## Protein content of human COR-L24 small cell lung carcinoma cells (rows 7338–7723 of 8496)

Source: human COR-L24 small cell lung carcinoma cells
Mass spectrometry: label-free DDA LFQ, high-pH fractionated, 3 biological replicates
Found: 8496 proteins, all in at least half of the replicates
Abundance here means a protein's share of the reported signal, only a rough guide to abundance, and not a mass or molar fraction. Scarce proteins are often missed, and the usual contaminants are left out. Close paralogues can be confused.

rank	gene	protein	abundance (ppm)	found in
7338	PUS7L	Pseudouridylate synthase PUS7L	2.5	3/3
7339	TANGO2	Transport and Golgi organization protein 2 homolog	2.5	3/3
7340	TMEM50B	Transmembrane protein 50B	2.5	3/3
7341	VKORC1	Vitamin K epoxide reductase complex subunit 1	2.5	3/3
7342	CCNC	Cyclin-C	2.5	3/3
7343	IL17RA	Interleukin-17 receptor A	2.5	3/3
7344	TMEM132D	Transmembrane protein 132D	2.5	3/3
7345	ATP6V1G2	V-type proton ATPase subunit G 2	2.5	3/3
7346	RNF170	E3 ubiquitin-protein ligase RNF170	2.5	3/3
7347	CELF4	CUGBP Elav-like family member 4	2.5	3/3
7348	SLC6A8	Sodium- and chloride-dependent creatine transporter 1	2.5	3/3
7349	SPRY4	Protein sprouty homolog 4	2.5	3/3
7350	TIAM1	Rho guanine nucleotide exchange factor TIAM1	2.5	3/3
7351	TIMM8A	Mitochondrial import inner membrane translocase subunit Tim8 A	2.5	3/3
7352	PXYLP1	2-phosphoxylose phosphatase 1	2.5	3/3
7353	CDK17	Cyclin-dependent kinase 17	2.5	3/3
7354	NFKBIB	NF-kappa-B inhibitor beta	2.5	3/3
7355	MAP2K5	Dual specificity mitogen-activated protein kinase kinase 5	2.5	3/3
7356	APH1A	Gamma-secretase subunit APH-1A	2.5	3/3
7357	FITM2	Acyl-coenzyme A diphosphatase FITM2	2.5	3/3
7358	ZKSCAN1	Zinc finger protein with KRAB and SCAN domains 1	2.5	3/3
7359	MAZ	Myc-associated zinc finger protein	2.5	3/3
7360	ATF7	Cyclic AMP-dependent transcription factor ATF-7	2.5	3/3
7361	GNA12	Guanine nucleotide-binding protein subunit alpha-12	2.5	3/3
7362	FLYWCH1	FLYWCH-type zinc finger-containing protein 1	2.5	3/3
7363	SHFL	Shiftless antiviral inhibitor of ribosomal frameshifting protein	2.5	3/3
7364	TRIM14	Tripartite motif-containing protein 14	2.5	2/3
7365	MGAT4C	Alpha-1,3-mannosyl-glycoprotein 4-beta-N-acetylglucosaminyltransferase C	2.5	3/3
7366	BBS7	BBSome complex member BBS7	2.5	3/3
7367	CMTM3	CKLF-like MARVEL transmembrane domain-containing protein 3	2.5	3/3
7368	POLR2F	DNA-directed RNA polymerases I, II, and III subunit RPABC2	2.5	3/3
7369	FAM89B	Leucine repeat adapter protein 25	2.5	3/3
7370	LRRC42	Leucine-rich repeat-containing protein 42	2.5	3/3
7371	XPA	DNA repair protein complementing XP-A cells	2.5	3/3
7372	C12orf57	Protein C10	2.5	3/3
7373	TPRN	Taperin	2.5	3/3
7374	METRN	Meteorin	2.5	3/3
7375	PCDHB6	Protocadherin beta-6	2.5	3/3
7376	ASXL2	Putative Polycomb group protein ASXL2	2.5	3/3
7377	KIF18B	Kinesin-like protein KIF18B	2.5	3/3
7378	ATRAID	All-trans retinoic acid-induced differentiation factor	2.5	3/3
7379	TNKS	Poly [ADP-ribose] polymerase tankyrase-1	2.5	3/3
7380	AZI2	5-azacytidine-induced protein 2	2.5	3/3
7381	PISD	Phosphatidylserine decarboxylase proenzyme, mitochondrial	2.5	3/3
7382	ATAT1	Alpha-tubulin N-acetyltransferase 1	2.5	3/3
7383	SELENOT	Thioredoxin reductase-like selenoprotein T	2.5	3/3
7384	HCN3	Potassium/sodium hyperpolarization-activated cyclic nucleotide-gated channel 3	2.5	3/3
7385	RAPGEF6	Rap guanine nucleotide exchange factor 6	2.4	3/3
7386	ST6GALNAC5	Alpha-N-acetylgalactosaminide alpha-2,6-sialyltransferase 5	2.4	3/3
7387	GRM8	Metabotropic glutamate receptor 8	2.4	3/3
7388	ATP1B2	Sodium/potassium-transporting ATPase subunit beta-2	2.4	3/3
7389	CCDC28B	Coiled-coil domain-containing protein 28B	2.4	3/3
7390	ELFN2	Protein phosphatase 1 regulatory subunit 29	2.4	3/3
7391	STAP2	Signal-transducing adaptor protein 2	2.4	3/3
7392	MSL3	MSL complex subunit 3	2.4	3/3
7393	PWWP2A	PWWP domain-containing protein 2A	2.4	3/3
7394	LAMP3	Lysosome-associated membrane glycoprotein 3	2.4	3/3
7395	PWWP2B	PWWP domain-containing protein 2B	2.4	3/3
7396	THAP11	THAP domain-containing protein 11	2.4	3/3
7397	NDUFV3	NADH dehydrogenase [ubiquinone] flavoprotein 3, mitochondrial	2.4	3/3
7398	AVIL	Advillin	2.4	3/3
7399	KBTBD8	Kelch repeat and BTB domain-containing protein 8	2.4	2/3
7400	SERGEF	Secretion-regulating guanine nucleotide exchange factor	2.4	3/3
7401	SPHK1	Sphingosine kinase 1	2.4	3/3
7402	KCTD10	BTB/POZ domain-containing adapter for CUL3-mediated RhoA degradation protein 3	2.4	3/3
7403	GLRX2	Glutaredoxin-2, mitochondrial	2.4	2/3
7404	RAPH1	Ras-associated and pleckstrin homology domains-containing protein 1	2.4	3/3
7405	NEK1	Serine/threonine-protein kinase Nek1	2.4	3/3
7406	CLCN5	H(+)/Cl(-) exchange transporter 5	2.4	3/3
7407	PRXL2B	Prostamide/prostaglandin F synthase	2.4	3/3
7408	ELL	RNA polymerase II elongation factor ELL	2.4	3/3
7409	GALC	Galactocerebrosidase	2.4	3/3
7410	ZNF146	Zinc finger protein OZF	2.4	3/3
7411	CMTM4	CKLF-like MARVEL transmembrane domain-containing protein 4	2.4	3/3
7412	KISS1R	KiSS-1 receptor	2.4	3/3
7413	TAF11	Transcription initiation factor TFIID subunit 11	2.4	3/3
7414	TNFAIP2	Tumor necrosis factor alpha-induced protein 2	2.4	2/3
7415	DOCK5	Dedicator of cytokinesis protein 5	2.3	3/3
7416	BCL2L11	Bcl-2-like protein 11	2.3	3/3
7417	TFAP4	Transcription factor AP-4	2.3	3/3
7418	SFXN5	Sideroflexin-5	2.3	3/3
7419	MCM8	DNA helicase MCM8	2.3	3/3
7420	CDCA7	Cell division cycle-associated protein 7	2.3	2/3
7421	HASPIN	Serine/threonine-protein kinase haspin	2.3	3/3
7422	SYS1	Protein SYS1 homolog	2.3	3/3
7423	ZMYM6	Zinc finger MYM-type protein 6	2.3	2/3
7424	MZT2B	Mitotic-spindle organizing protein 2B	2.3	3/3
7425	RNF138	E3 ubiquitin-protein ligase RNF138	2.3	3/3
7426	NMRAL1	NmrA-like family domain-containing protein 1	2.3	3/3
7427	RINL	Ras and Rab interactor-like protein	2.3	3/3
7428	ZNF346	Zinc finger protein 346	2.3	3/3
7429	PHKG2	Phosphorylase b kinase gamma catalytic chain, liver/testis isoform	2.3	3/3
7430	DAB2IP	Disabled homolog 2-interacting protein	2.3	3/3
7431	TMEM30B	Cell cycle control protein 50B	2.3	3/3
7432	PTK2B	Protein-tyrosine kinase 2-beta	2.3	3/3
7433	SS18L1	Calcium-responsive transactivator	2.3	3/3
7434	CENPP	Centromere protein P	2.3	3/3
7435	CHIC2	Cysteine-rich hydrophobic domain-containing protein 2	2.3	3/3
7436	PTPN3	Tyrosine-protein phosphatase non-receptor type 3	2.3	3/3
7437	RAD18	E3 ubiquitin-protein ligase RAD18	2.3	3/3
7438	PSMB9	Proteasome subunit beta type-9	2.3	2/3
7439	ISG15	Ubiquitin-like protein ISG15	2.3	3/3
7440	HPSE	Heparanase	2.3	3/3
7441	VPS13D	Intermembrane lipid transfer protein VPS13D	2.3	3/3
7442	IGSF9B	Protein turtle homolog B	2.3	3/3
7443	KLHDC4	Kelch domain-containing protein 4	2.3	3/3
7444	DLG5	Disks large homolog 5	2.2	2/3
7445	CLSTN2	Calsyntenin-2	2.2	3/3
7446	SDCCAG8	Serologically defined colon cancer antigen 8	2.2	3/3
7447	PPP1R35	Protein phosphatase 1 regulatory subunit 35	2.2	2/3
7448	CMTM7	CKLF-like MARVEL transmembrane domain-containing protein 7	2.2	3/3
7449	MAST1	Microtubule-associated serine/threonine-protein kinase 1	2.2	3/3
7450	SH3RF1	E3 ubiquitin-protein ligase SH3RF1	2.2	3/3
7451	ENC1	Ectoderm-neural cortex protein 1	2.2	3/3
7452	ZNF787	Zinc finger protein 787	2.2	3/3
7453	BMP2K	BMP-2-inducible protein kinase	2.2	3/3
7454	DDX12P	Putative ATP-dependent DNA helicase DDX12	2.2	3/3
7455	TIMP2	Metalloproteinase inhibitor 2	2.2	3/3
7456	BRPF3	Bromodomain and PHD finger-containing protein 3	2.2	3/3
7457	ZNF385B	Zinc finger protein 385B	2.2	3/3
7458	SCNM1	Sodium channel modifier 1	2.2	3/3
7459	SKIL	Ski-like protein	2.2	3/3
7460	DIPK1B	Divergent protein kinase domain 1B	2.2	2/3
7461	CDK5R2	Cyclin-dependent kinase 5 activator 2	2.2	3/3
7462	DYNLT2B	Dynein light chain Tctex-type protein 2B	2.2	3/3
7463	WNT6	Protein Wnt-6	2.2	3/3
7464	PHYH	Phytanoyl-CoA dioxygenase, peroxisomal	2.2	3/3
7465	ALG8	Dolichyl pyrophosphate Glc1Man9GlcNAc2 alpha-1,3-glucosyltransferase	2.2	3/3
7466	HMGN4	High mobility group nucleosome-binding domain-containing protein 4	2.2	3/3
7467	EEIG2	EEIG family member 2	2.2	3/3
7468	SS18	Protein SSXT	2.2	3/3
7469	PGK2	Phosphoglycerate kinase 2	2.2	2/3
7470	PHKA1	Phosphorylase b kinase regulatory subunit alpha, skeletal muscle isoform	2.2	3/3
7471	TCHP	Trichoplein keratin filament-binding protein	2.2	3/3
7472	INO80	Chromatin-remodeling ATPase INO80	2.2	3/3
7473	ASB6	Ankyrin repeat and SOCS box protein 6	2.2	3/3
7474	NFYA	Nuclear transcription factor Y subunit alpha	2.2	3/3
7475	CLOCK	Circadian locomoter output cycles protein kaput	2.2	3/3
7476	PPP1R16B	Protein phosphatase 1 regulatory inhibitor subunit 16B	2.2	3/3
7477	TTF1	Transcription termination factor 1	2.2	3/3
7478	SLFN5	Schlafen family member 5	2.2	3/3
7479	ARPIN	Arpin	2.2	3/3
7480	ATG12	Ubiquitin-like protein ATG12	2.1	3/3
7481	KCNN2	Small conductance calcium-activated potassium channel protein 2	2.1	3/3
7482	ALKBH2	DNA oxidative demethylase ALKBH2	2.1	3/3
7483	IQCA1	Dynein regulatory complex protein 11	2.1	3/3
7484	RBIS	Ribosomal biogenesis factor	2.1	3/3
7485	HSCB	Iron-sulfur cluster co-chaperone protein HscB	2.1	3/3
7486	ODF2L	Protein BCAP	2.1	3/3
7487	MARCHF7	E3 ubiquitin-protein ligase MARCHF7	2.1	3/3
7488	KIAA1143	Uncharacterized protein KIAA1143	2.1	3/3
7489	C8orf33	UPF0488 protein C8orf33	2.1	3/3
7490	RPGR	X-linked retinitis pigmentosa GTPase regulator	2.1	3/3
7491	SIK2	Serine/threonine-protein kinase SIK2	2.1	3/3
7492	MT-ND4	NADH-ubiquinone oxidoreductase chain 4	2.1	3/3
7493	GAL3ST3	Galactose-3-O-sulfotransferase 3	2.1	3/3
7494	APBB2	Amyloid beta precursor protein binding family B member 2	2.1	3/3
7495	CEP57	Centrosomal protein of 57 kDa	2.1	3/3
7496	ABL1	Tyrosine-protein kinase ABL1	2.1	3/3
7497	KDM6B	Lysine-specific demethylase 6B	2.1	3/3
7498	SEC14L1	SEC14-like protein 1	2.1	3/3
7499	PTAR1	Protein prenyltransferase alpha subunit repeat-containing protein 1	2.1	3/3
7500	SLC2A6	Solute carrier family 2, facilitated glucose transporter member 6	2.1	3/3
7501	WDTC1	WD and tetratricopeptide repeats protein 1	2.1	3/3
7502	DMAC1	Distal membrane-arm assembly complex protein 1	2.1	3/3
7503	AP1AR	AP-1 complex-associated regulatory protein	2.1	3/3
7504	GRHL1	Grainyhead-like protein 1 homolog	2.1	2/3
7505	PRSS23	Serine protease 23	2.1	3/3
7506	KIAA0753	Protein moonraker	2.1	3/3
7507	UGGT2	UDP-glucose:glycoprotein glucosyltransferase 2	2.1	2/3
7508	ZNF316	Zinc finger protein 316	2.1	3/3
7509	TERF1	Telomeric repeat-binding factor 1	2.1	3/3
7510	SLC25A14	Brain mitochondrial carrier protein 1	2.1	3/3
7511	CHRM4	Muscarinic acetylcholine receptor M4	2.1	3/3
7512	OTUD7B	OTU domain-containing protein 7B	2.1	3/3
7513	RNF144A	E3 ubiquitin-protein ligase RNF144A	2.1	3/3
7514	SMIM20	Small integral membrane protein 20	2.1	3/3
7515	UNC5D	Netrin receptor UNC5D	2.1	3/3
7516	GLRX	Glutaredoxin-1	2	3/3
7517	ST3GAL6	Type 2 lactosamine alpha-2,3-sialyltransferase	2	3/3
7518	SOX11	Transcription factor SOX-11	2	3/3
7519	LZTR1	Leucine-zipper-like transcriptional regulator 1	2	3/3
7520	CNOT6	CCR4-NOT transcription complex subunit 6	2	3/3
7521	REEP3	Receptor expression-enhancing protein 3	2	3/3
7522	UBTD1	Ubiquitin domain-containing protein 1	2	3/3
7523	CMTR2	Cap-specific mRNA (nucleoside-2'-O-)-methyltransferase 2	2	3/3
7524	FRMPD1	FERM and PDZ domain-containing protein 1	2	3/3
7525	EZH1	Histone-lysine N-methyltransferase EZH1	2	3/3
7526	FSAF1	40S small subunit processome assembly factor 1	2	3/3
7527	REPIN1	DNA-binding protein REPIN1	2	3/3
7528	KLHL13	Kelch-like protein 13	2	3/3
7529	SLCO3A1	Solute carrier organic anion transporter family member 3A1	2	3/3
7530	CREG1	Protein CREG1	2	2/3
7531	TENT4B	Terminal nucleotidyltransferase 4B	2	3/3
7532	FGGY	FGGY carbohydrate kinase domain-containing protein	2	3/3
7533	SLCO1A2	Solute carrier organic anion transporter family member 1A2	2	3/3
7534	SLC45A4	Solute carrier family 45 member 4	2	3/3
7535	LRATD1	Protein LRATD1	2	3/3
7536	LIAS	Lipoyl synthase, mitochondrial	2	2/3
7537	ADSS1	Adenylosuccinate synthetase isozyme 1	2	2/3
7538	LIMS1	LIM and senescent cell antigen-like-containing domain protein 1	2	3/3
7539	EMC6	ER membrane protein complex subunit 6	2	3/3
7540	MED12L	Mediator of RNA polymerase II transcription subunit 12-like protein	2	3/3
7541	SLAIN1	SLAIN motif-containing protein 1	2	3/3
7542	PUS10	tRNA pseudouridine synthase Pus10	2	3/3
7543	SALL1	Sal-like protein 1	2	3/3
7544	PUDP	Pseudouridine-5'-phosphatase	2	3/3
7545	PRRT3	Proline-rich transmembrane protein 3	2	3/3
7546	GFOD2	Glucose-fructose oxidoreductase domain-containing protein 2	2	2/3
7547	TIAM2	Rho guanine nucleotide exchange factor TIAM2	2	3/3
7548	SLC35C2	Solute carrier family 35 member C2	2	3/3
7549	NXPH4	Neurexophilin-4	2	3/3
7550	RP9	Retinitis pigmentosa 9 protein	2	3/3
7551	GRIN2A	Glutamate receptor ionotropic, NMDA 2A	2	3/3
7552	MPV17L2	Mpv17-like protein 2	2	3/3
7553	PRELID3B	PRELI domain containing protein 3B	2	2/3
7554	PABIR2	PABIR family member 2	2	3/3
7555	C6orf89	Bombesin receptor-activated protein C6orf89	2	3/3
7556	RNF113A	E3 ubiquitin-protein ligase RNF113A	2	3/3
7557	ERF	ETS domain-containing transcription factor ERF	2	3/3
7558	GAL3ST1	Galactosylceramide sulfotransferase	2	3/3
7559	HMOX1	Heme oxygenase 1	2	3/3
7560	TMEM53	Transmembrane protein 53	2	3/3
7561	SALL3	Sal-like protein 3	2	3/3
7562	SYK	Tyrosine-protein kinase SYK	2	3/3
7563	MAD2L2	Mitotic spindle assembly checkpoint protein MAD2B	2	3/3
7564	BIRC2	Baculoviral IAP repeat-containing protein 2	1.9	3/3
7565	ASIC1	Acid-sensing ion channel 1	1.9	3/3
7566	HMGN3	High mobility group nucleosome-binding domain-containing protein 3	1.9	3/3
7567	FAM50B	Protein FAM50B	1.9	3/3
7568	CDKN2AIPNL	CDKN2AIP N-terminal-like protein	1.9	3/3
7569	TYSND1	Peroxisomal leader peptide-processing protease	1.9	3/3
7570	CSPP1	Centrosome and spindle pole-associated protein 1	1.9	3/3
7571	KLHL7	Kelch-like protein 7	1.9	3/3
7572	SPATA33	Spermatogenesis-associated protein 33	1.9	3/3
7573	MARCHF8	E3 ubiquitin-protein ligase MARCHF8	1.9	3/3
7574	HPCAL4	Hippocalcin-like protein 4	1.9	2/3
7575	RALGPS2	Ras-specific guanine nucleotide-releasing factor RalGPS2	1.9	3/3
7576	SPRED2	Sprouty-related, EVH1 domain-containing protein 2	1.9	3/3
7577	ARHGEF28	Rho guanine nucleotide exchange factor 28	1.9	3/3
7578	MYLK2	Myosin light chain kinase 2, skeletal/cardiac muscle	1.9	3/3
7579	PIGM	GPI alpha-1,4-mannosyltransferase I, catalytic subunit	1.9	3/3
7580	CHURC1	Protein Churchill	1.9	3/3
7581	MFSD8	Major facilitator superfamily domain-containing protein 8	1.9	3/3
7582	LDAF1	Lipid droplet assembly factor 1	1.9	2/3
7583	TRAK2	Trafficking kinesin-binding protein 2	1.9	3/3
7584	ZDHHC2	Palmitoyltransferase ZDHHC2	1.9	3/3
7585	TRABD	TraB domain-containing protein	1.9	3/3
7586	ZSCAN26	Zinc finger and SCAN domain-containing protein 26	1.9	3/3
7587	MEF2A	Myocyte-specific enhancer factor 2A	1.9	3/3
7588	GFRA3	GDNF family receptor alpha-3	1.9	3/3
7589	CUEDC2	CUE domain-containing protein 2	1.9	3/3
7590	NQO2	Ribosyldihydronicotinamide dehydrogenase [quinone]	1.9	3/3
7591	ICOSLG	ICOS ligand	1.9	3/3
7592	CCNDBP1	Cyclin-D1-binding protein 1	1.9	3/3
7593	RHBDD1	Rhomboid-related protein 4	1.9	3/3
7594	BMAL1	Basic helix-loop-helix ARNT-like protein 1	1.9	3/3
7595	MBTPS2	Membrane-bound transcription factor site-2 protease	1.9	2/3
7596	GLS2	Glutaminase liver isoform, mitochondrial	1.9	3/3
7597	TMEM151B	Transmembrane protein 151B	1.9	3/3
7598	TASP1	Threonine aspartase 1	1.9	3/3
7599	TMLHE	Trimethyllysine dioxygenase, mitochondrial	1.9	3/3
7600	FBLIM1	Filamin-binding LIM protein 1	1.9	3/3
7601	SLC37A4	Glucose-6-phosphate exchanger SLC37A4	1.9	3/3
7602	SMC1B	Structural maintenance of chromosomes protein 1B	1.9	3/3
7603	TFPT	TCF3 fusion partner	1.9	2/3
7604	GPAM	Glycerol-3-phosphate acyltransferase 1, mitochondrial	1.9	2/3
7605	ZNF280B	Zinc finger protein 280B	1.9	2/3
7606	ACSS1	Acetyl-coenzyme A synthetase 2-like, mitochondrial	1.9	3/3
7607	TENT5A	Terminal nucleotidyltransferase 5A	1.9	3/3
7608	FAM169A	Soluble lamin-associated protein of 75 kDa	1.9	2/3
7609	TAF1B	TATA box-binding protein-associated factor RNA polymerase I subunit B	1.8	3/3
7610	SLC44A3	Choline transporter-like protein 3	1.8	3/3
7611	SLC24A2	Sodium/potassium/calcium exchanger 2	1.8	3/3
7612	SKA2	Spindle and kinetochore-associated protein 2	1.8	3/3
7613	PHYHIP	Phytanoyl-CoA hydroxylase-interacting protein	1.8	3/3
7614	MED11	Mediator of RNA polymerase II transcription subunit 11	1.8	3/3
7615	EAF1	ELL-associated factor 1	1.8	3/3
7616	BCL2L2	Bcl-2-like protein 2	1.8	3/3
7617	MAP3K6	Mitogen-activated protein kinase kinase kinase 6	1.8	3/3
7618	DMTN	Dematin	1.8	3/3
7619	TVP23C	Golgi apparatus membrane protein TVP23 homolog C	1.8	2/3
7620	VSTM2L	V-set and transmembrane domain-containing protein 2-like protein	1.8	3/3
7621	COA6	Cytochrome c oxidase assembly factor 6 homolog	1.8	3/3
7622	KPNA5	Importin subunit alpha-6	1.8	3/3
7623	PITPNM2	Membrane-associated phosphatidylinositol transfer protein 2	1.8	3/3
7624	MSMO1	Methylsterol monooxygenase 1	1.8	3/3
7625	ZNF711	Zinc finger protein 711	1.8	3/3
7626	KIF15	Kinesin-like protein KIF15	1.8	2/3
7627	NTAQ1	Protein N-terminal glutamine amidohydrolase	1.8	3/3
7628	APOL2	Apolipoprotein L2	1.8	3/3
7629	MLLT10	Protein AF-10	1.8	3/3
7630	PARVA	Alpha-parvin	1.8	3/3
7631	SCYL3	Protein-associating with the carboxyl-terminal domain of ezrin	1.8	3/3
7632	FADS3	Fatty acid desaturase 3	1.8	3/3
7633	CD99L2	CD99 antigen-like protein 2	1.8	3/3
7634	KIF1B	Kinesin-like protein KIF1B	1.8	3/3
7635	BCLAF3	BCLAF1 and THRAP3 family member 3	1.8	3/3
7636	DPH6	Diphthine--ammonia ligase	1.8	3/3
7637	MED26	Mediator of RNA polymerase II transcription subunit 26	1.8	3/3
7638	DNA2	DNA replication ATP-dependent helicase/nuclease DNA2	1.8	3/3
7639	ZFPM1	Zinc finger protein ZFPM1	1.8	2/3
7640	MAFF	Transcription factor MafF	1.8	3/3
7641	ABLIM2	Actin-binding LIM protein 2	1.8	3/3
7642	CTDSPL	CTD small phosphatase-like protein	1.8	3/3
7643	TMEM259	Membralin	1.8	3/3
7644	SLC35F6	Solute carrier family 35 member F6	1.8	3/3
7645	EXO5	Exonuclease V	1.8	2/3
7646	FA2H	Fatty acid 2-hydroxylase	1.8	3/3
7647	TSC22D1	TSC22 domain family protein 1	1.8	3/3
7648	GALNT12	Polypeptide N-acetylgalactosaminyltransferase 12	1.8	3/3
7649	RTL8A	Retrotransposon Gag-like protein 8A	1.8	3/3
7650	LIMD2	LIM domain-containing protein 2	1.8	3/3
7651	DNAJB5	DnaJ homolog subfamily B member 5	1.8	3/3
7652	DCUN1D4	DCN1-like protein 4	1.8	3/3
7653	MCTP2	Multiple C2 and transmembrane domain-containing protein 2	1.8	3/3
7654	UBE3D	E3 ubiquitin-protein ligase E3D	1.8	3/3
7655	ALKBH1	Nucleic acid dioxygenase ALKBH1	1.8	2/3
7656	DPY30	Protein dpy-30 homolog	1.8	3/3
7657	DPP7	Dipeptidyl peptidase 2	1.8	3/3
7658	PPP2R3C	Serine/threonine-protein phosphatase 2A regulatory subunit B'' subunit gamma	1.8	3/3
7659	HES6	Transcription cofactor HES-6	1.8	3/3
7660	SUV39H2	Histone-lysine N-methyltransferase SUV39H2	1.8	3/3
7661	PEX2	Peroxisome biogenesis factor 2	1.8	3/3
7662	ELOVL7	Very long chain fatty acid elongase 7	1.7	3/3
7663	WBP1L	WW domain binding protein 1-like	1.7	3/3
7664	YJU2B	Probable splicing factor YJU2B	1.7	3/3
7665	SFT2D1	Vesicle transport protein SFT2A	1.7	2/3
7666	ALOX5	Polyunsaturated fatty acid 5-lipoxygenase	1.7	3/3
7667	NTN1	Netrin-1	1.7	3/3
7668	ICE2	Little elongation complex subunit 2	1.7	3/3
7669	IFRD2	Interferon-related developmental regulator 2	1.7	3/3
7670	PYURF	Protein preY, mitochondrial	1.7	3/3
7671	SLC66A2	Solute carrier family 66 member 2	1.7	3/3
7672	DENND2D	DENN domain-containing protein 2D	1.7	2/3
7673	C4B/C4A	Complement C4-B	1.7	3/3
7674	GPBP1	Vasculin	1.7	3/3
7675	IL17RB	Interleukin-17 receptor B	1.7	3/3
7676	GPR161	G-protein coupled receptor 161	1.7	3/3
7677	SPIRE1	Protein spire homolog 1	1.7	3/3
7678	TMEM208	Transmembrane protein 208	1.7	3/3
7679	MIER3	Mesoderm induction early response protein 3	1.7	3/3
7680	GAN	Gigaxonin	1.7	3/3
7681	ZNF503	Zinc finger protein 503	1.7	3/3
7682	ST3GAL4	CMP-N-acetylneuraminate-beta-galactosamide-alpha-2,3-sialyltransferase 4	1.7	3/3
7683	PCP4L1	Purkinje cell protein 4-like protein 1	1.7	3/3
7684	MFSD5	Molybdate-anion transporter	1.7	3/3
7685	FBXO11	F-box only protein 11	1.7	3/3
7686	FIZ1	Flt3-interacting zinc finger protein 1	1.7	3/3
7687	GORASP1	Golgi reassembly-stacking protein 1	1.7	3/3
7688	ADCY9	Adenylate cyclase type 9	1.7	3/3
7689	HECW1	E3 ubiquitin-protein ligase HECW1	1.7	2/3
7690	DENND3	DENN domain-containing protein 3	1.7	3/3
7691	TCTN2	Tectonic-2	1.7	3/3
7692	EFNA5	Ephrin-A5	1.7	3/3
7693	FAM118A	Protein FAM118A	1.7	3/3
7694	EEF1AKMT2	EEF1A lysine methyltransferase 2	1.7	3/3
7695	CTU1	Cytoplasmic tRNA 2-thiolation protein 1	1.7	3/3
7696	PDE3B	cGMP-inhibited 3',5'-cyclic phosphodiesterase 3B	1.7	3/3
7697	ARHGAP26	Rho GTPase-activating protein 26	1.7	3/3
7698	FCF1	rRNA-processing protein FCF1 homolog	1.7	3/3
7699	NDUFB8	NADH dehydrogenase [ubiquinone] 1 beta subcomplex subunit 8, mitochondrial	1.7	3/3
7700	SERF2	Small EDRK-rich factor 2	1.7	3/3
7701	ARHGEF9	Rho guanine nucleotide exchange factor 9	1.7	3/3
7702	LIPG	Endothelial lipase	1.7	3/3
7703	DHDDS	Dehydrodolichyl diphosphate synthase complex subunit DHDDS	1.7	3/3
7704	MORN4	MORN repeat-containing protein 4	1.7	3/3
7705	CCDC85C	Coiled-coil domain-containing protein 85C	1.7	3/3
7706	DCHS1	Protocadherin-16	1.7	3/3
7707	LRRC49	Leucine-rich repeat-containing protein 49	1.7	3/3
7708	SPIN4	Spindlin-4	1.7	3/3
7709	MAGED4	Melanoma-associated antigen D4	1.7	3/3
7710	TM2D3	TM2 domain-containing protein 3	1.7	3/3
7711	ZDHHC21	Palmitoyltransferase ZDHHC21	1.7	3/3
7712	C6orf120	UPF0669 protein C6orf120	1.7	3/3
7713	CFAP58	Cilia- and flagella-associated protein 58	1.7	2/3
7714	CABLES1	CDK5 and ABL1 enzyme substrate 1	1.7	3/3
7715	MED7	Mediator of RNA polymerase II transcription subunit 7	1.7	3/3
7716	SLC47A1	Multidrug and toxin extrusion protein 1	1.7	3/3
7717	FBXL8	F-box/LRR-repeat protein 8	1.7	3/3
7718	IKZF4	Zinc finger protein Eos	1.6	3/3
7719	ANKRD13D	Ankyrin repeat domain-containing protein 13D	1.6	3/3
7720	UNC119	Protein unc-119 homolog A	1.6	3/3
7721	CD99	CD99 antigen	1.6	3/3
7722	CSMD2	CUB and sushi domain-containing protein 2	1.6	2/3
7723	PARP9	Protein mono-ADP-ribosyltransferase PARP9	1.6	3/3